Organic acids, conjugates and fatty acids in blood plasma of adults with chronic kidney disease (MDRD study), negative-mode LC-MS

This is plasma from participants in the Modification of Diet in Renal Disease (MDRD) study, adults with chronic kidney disease whose filtration rate was measured. The extract was run on reversed-phase chromatography under basic conditions with negative ion detection. This mode suits acidic compounds such as fatty acids, bile acids and sulfate or glucuronide conjugates.

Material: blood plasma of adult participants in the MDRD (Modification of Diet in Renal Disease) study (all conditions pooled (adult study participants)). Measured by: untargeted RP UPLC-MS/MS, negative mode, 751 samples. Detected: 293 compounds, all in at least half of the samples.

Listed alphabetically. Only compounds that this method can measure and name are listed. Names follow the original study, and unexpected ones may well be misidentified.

metabolite,detected in
"1,2,3-Benzenetriol sulfate",555/751
"1,3,7-Trimethyluric acid",593/751
"1,3-Dimethyluric acid",681/751
"1,5-Anhydroglucitol",751/751
"1,6-Anhydroglucose",561/751
"1,7-Dimethyluric acid",717/751
1-Methylhistidine,748/751
1-Methylxanthine,538/751
11-Ketoetiocholanolone glucuronide,639/751
"12,13-DiHOME",541/751
13-HODE or 9-HODE,739/751
15-Methylpalmitic acid,685/751
16-Hydroxypalmitic acid,751/751
16alpha-Hydroxy-DHEA 3-sulfate,741/751
17-Methylstearic acid,744/751
17alpha-Hydroxypregnanolone glucuronide,500/751
2-Aminoadipic acid,746/751
2-Aminophenol sulfate,751/751
2-Furoylglycine,736/751
2-Hydroxy-3-methylvaleric acid,744/751
2-Hydroxyacetaminophen sulfate (tentative),382/751
2-Hydroxydecanoic acid,751/751
2-Hydroxyisocaproic acid,729/751
2-Hydroxyisovaleric acid,751/751
2-Hydroxyoctanoic acid,743/751
2-Hydroxypalmitic acid,751/751
2-Hydroxyphenylacetic acid,506/751
2-Hydroxystearic acid,751/751
2-Methylcitric acid or Homocitric acid,751/751
2-Oxindole-3-acetic acid,417/751
21-Hydroxypregnenolone disulfate,721/751
"3,7-Dimethyluric acid",567/751
3-(3-Hydroxyphenyl)propionic acid,566/751
3-(3-Hydroxyphenyl)propionic acid sulfate,621/751
3-(4-Hydroxyphenyl)lactic acid,751/751
3-Acetylphenol sulfate,624/751
3-Hydroxy-2-ethylpropionic acid,743/751
3-Hydroxy-5-cholestenoic acid,751/751
3-Hydroxydecanoic acid,751/751
3-Hydroxydodecanoic acid,751/751
3-Hydroxyhexanoic acid,748/751
3-Hydroxyhippuric acid,748/751
3-Hydroxyisovaleric acid,738/751
3-Hydroxyoctanoic acid,748/751
3-Hydroxypyridine sulfate,747/751
3-Hydroxysebacic acid,676/751
3-Methoxycatechol sulfate,713/751
3-Methoxytyramine sulfate,609/751
3-Methyl-2-oxobutanoic acid,748/751
3-Methyl-2-oxopentanoic acid,751/751
3-Methylcatechol sulfate,746/751
3-Methylhistidine,751/751
3-Methylxanthine,689/751
3-Phenylpropanoic acid,677/751
"3beta,7alpha-Dihydroxy-5-cholestenoic acid",729/751
4-Acetylphenol sulfate,601/751
4-Allylphenol sulfate,742/751
4-Ethylphenyl sulfate,751/751
4-Hydroxychlorothalonil,665/751
4-Hydroxycoumarin,620/751
4-Hydroxyhippuric acid,742/751
4-Hydroxyphenylpyruvic acid,735/751
4-Methyl-2-oxopentanoic acid,751/751
4-Methylcatechol sulfate,751/751
4-Pyridoxic acid,751/751
4-Vinylguaiacol sulfate,623/751
4-Vinylphenol sulfate,748/751
5-Bromotryptophan,746/751
5-Hydroxyhexanoic acid,566/751
5-Hydroxyindole sulfate,509/751
5-Methyluridine,751/751
"5alpha-Androstan-3alpha,17alpha-diol monosulfate",457/751
"5alpha-Androstane-3alpha,17beta-diol disulfate",420/751
"5alpha-Androstane-3alpha,17beta-diol monosulfate",625/751
"5alpha-Androstane-3beta,17alpha-diol disulfate",564/751
"5alpha-Androstane-3beta,17beta-diol disulfate",733/751
"5alpha-Androstane-3beta,17beta-diol monosulfate",569/751
"5alpha-Pregnane-3beta,20alpha-diol disulfate",702/751
"5alpha-Pregnane-3beta,20alpha-diol monosulfate",706/751
"5alpha-Pregnane-3beta,20beta-diol monosulfate",661/751
6-Hydroxyindole sulfate,747/751
6-Oxopiperidine-2-carboxylic acid,567/751
7-Hydroxyindole sulfate,390/751
7alpha-Hydroxy-3-oxo-4-cholestenoic acid,751/751
"9,10-DiHOME",540/751
Acetaminophen glucuronide,475/751
Acetaminophen sulfate,562/751
Acisoga,742/751
Aconitic acid,751/751
alpha-CEHC glucuronide (tentative),441/751
alpha-CEHC sulfate,478/751
Androsterone sulfate,748/751
Arachidonic acid,751/751
Azelaic acid,713/751
Benzoic acid,524/751
Bilirubin (tentative),743/751
Caffeic acid sulfate,463/751
Catechol glucuronide,457/751
Catechol sulfate,751/751
Chenodeoxycholic acid,554/751
Cholic acid,703/751
Cinnamoylglycine,733/751
Citric acid,751/751
CMPF,751/751
Cortisol,744/751
Cortisone,736/751
Cytidine,736/751
Deoxycholic acid,668/751
DHA,751/751
DHEA sulfate,751/751
Dihydroferulic acid,502/751
Dihydrothymine,727/751
Docosanedioic acid,574/751
Dodecanedioic acid,751/751
Dopamine sulfate,751/751
Eicosanedioic acid,747/751
EPA,751/751
Epiandrosterone sulfate,745/751
Etiocholanolone glucuronide,710/751
Eugenol sulfate,731/751
FA 10:0,751/751
FA 11:1,751/751
FA 12:0,751/751
FA 12:1,730/751
FA 14:1,751/751
FA 17:0,751/751
FA 17:1,751/751
FA 18:3,751/751
FA 19:1,717/751
FA 20:0,751/751
FA 20:1,751/751
FA 20:2,751/751
FA 20:3,751/751
FA 22:1,747/751
FA 22:2,751/751
FA 22:4,748/751
FA 22:5,751/751
Ferulic acid 4-sulfate,452/751
gamma-CEHC,748/751
gamma-CEHC glucuronide (tentative),729/751
gamma-Glutamyltryptophan,499/751
Gentisic acid,700/751
Glycerol,748/751
Glycochenodeoxycholic acid,733/751
Glycochenodeoxycholic acid glucuronide,590/751
Glycochenodeoxycholic acid sulfate,594/751
Glycocholenic acid sulfate (tentative),751/751
Glycocholic acid,744/751
Glycodeoxycholic acid,512/751
Glycodeoxycholic acid sulfate,624/751
Glycohyocholic acid,447/751
Glycolithocholic acid,428/751
Glycolithocholic acid sulfate (tentative),737/751
Glycoursodeoxycholic acid,735/751
Hexadecanedioic acid,751/751
Hexanoylglycine,659/751
Hippuric acid,751/751
Histidine,751/751
Homovanillic acid,730/751
Homovanillic acid sulfate,589/751
Hydantoin-5-propionic acid,698/751
Hydroquinone sulfate,740/751
Hyocholic acid,421/751
Hypoxanthine,708/751
Indole-3-carboxylic acid,719/751
Indoleacetylglutamine,743/751
Indoxyl sulfate,751/751
Inosine,723/751
Isobutyrylglycine,649/751
Isoeugenol sulfate,390/751
Isovalerylglycine,735/751
Kynurenic acid,748/751
Lactic acid,751/751
Leukotriene B4,582/751
Linoleic acid,751/751
Linoleoyl ethanolamide,652/751
LPA 16:0,740/751
LPA 18:1,384/751
LPA 18:2 (tentative),744/751
LPA 20:4,744/751
LPC 16:0 (tentative),743/751
LPE 18:0 (tentative),739/751
LPI 16:0 (tentative),728/751
LPI 18:0,751/751
LPI 18:1 (tentative),741/751
LPI 18:2 (tentative),751/751
LPI 20:4 (tentative),751/751
Malic acid,751/751
Methyl 4-hydroxybenzoate sulfate,751/751
Methyl glucopyranoside,735/751
MG 14:0,722/751
MG 15:0,656/751
MG 16:0,733/751
MG 16:1 (tentative),745/751
MG 18:1,748/751
MG 18:2,751/751
MG 18:3,742/751
MG 20:3,722/751
MG 20:4,747/751
MG 22:6,715/751
MG 22:6 (tentative),553/751
Myristic acid,751/751
N-Acetyl-3-methylhistidine (tentative),695/751
N-Acetyl-beta-alanine,748/751
N-Acetylalanine,744/751
N-Acetylalliin,642/751
N-Acetylcitrulline,738/751
N-Acetylglycine,751/751
N-Acetylhistidine,733/751
N-Acetylisoleucine,696/751
N-Acetylkynurenine,580/751
N-Acetylleucine,744/751
N-Acetylmethionine,751/751
N-Acetylphenylalanine,748/751
N-Acetyltaurine,751/751
N-Acetylthreonine,751/751
N-Acetyltryptophan,745/751
N-Acetyltyrosine,736/751
N-Acetylvaline,751/751
N-delta-Acetylornithine,748/751
N-Formylmethionine,751/751
N-Formylphenylalanine,512/751
N-Oleoyltaurine,434/751
N-Palmitoylglycine,689/751
N1-Methyl-2-pyridone-5-carboxamide,751/751
"N2,N5-Diacetylornithine",732/751
N2-Acetyllysine,650/751
N6-Acetyllysine,751/751
N6-Carbamoylthreonyladenosine,751/751
N6-Succinyladenosine,746/751
Nonadecanoic acid,751/751
Nonanoic acid,639/751
O-Acetylhomoserine,542/751
o-Cresol sulfate,738/751
O-Methylcatechol sulfate,751/751
O-Sulfotyrosine,751/751
Octadecanedioic acid,731/751
Oleic acid or Vaccenic acid,751/751
Oleoyl ethanolamide,691/751
Oxalic acid,751/751
p-Cresol glucuronide (tentative),742/751
p-Cresol sulfate,751/751
Palmitic acid,751/751
Palmitoleic acid,751/751
Palmitoyl ethanolamide,748/751
Pantothenic acid,751/751
Pentadecanoic acid,751/751
Phenol sulfate,751/751
Phenylacetic acid,422/751
Phenyllactic acid,747/751
Phenylpyruvic acid,721/751
Phosphate,744/751
Pregnane steroid monosulfate (tentative),751/751
Pregnanediol-3-glucuronide,737/751
Pregnenediol disulfate (tentative),746/751
Pregnenolone sulfate,667/751
Propionylglycine,648/751
Propyl 4-hydroxybenzoate sulfate,505/751
Pseudouridine,751/751
Pyroglutamic acid,751/751
Pyrraline,691/751
Pyruvic acid,720/751
S-Adenosylhomocysteine,748/751
S-Methylcysteine,736/751
Saccharin,550/751
Salicylic acid,739/751
Salicyluric acid,734/751
Salicyluric acid glucuronide (tentative),699/751
Sebacic acid,705/751
Stearic acid,751/751
Stearidonic acid,748/751
Suberic acid,712/751
Sulfate (tentative),751/751
Tartaric acid,566/751
Tartronic acid,747/751
Taurine,751/751
Taurochenodeoxycholic acid,704/751
Taurocholenate sulfate,737/751
Taurocholic acid,616/751
Taurodeoxycholic acid,559/751
Taurolithocholic acid 3-sulfate,705/751
Tetradecanedioic acid,716/751
Thymol sulfate,714/751
Thyroxine,747/751
Tyramine O-sulfate,734/751
Umbelliferone sulfate,631/751
Undecanedioic acid,645/751
Uric acid,751/751
Uridine,751/751
Ursodeoxycholic acid,518/751
Vanillylmandelic acid,751/751
Xanthosine,697/751
Xanthurenic acid,646/751

Many entries are sulfate or glucuronide conjugates, including gut microbial products such as p-cresol sulfate, indoxyl sulfate and phenol sulfate. Such protein-bound uremic toxins depend on tubular secretion for removal. Also detected are a broad set of steroid sulfates, conjugated and unconjugated bile acids, free fatty acids, and drug metabolites of acetaminophen and salicylate, which reflect the medications participants took.